**TG 17:1_18:1_18:3**

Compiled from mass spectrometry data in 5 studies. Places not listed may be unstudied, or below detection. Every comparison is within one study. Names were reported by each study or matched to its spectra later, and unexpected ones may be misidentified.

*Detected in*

  blood plasma (Homo sapiens): 2 studies
  skeletal muscle (Danio rerio): 1 study
  ear skin (Mus musculus): 1 study
  blood serum (Mus musculus): 1 study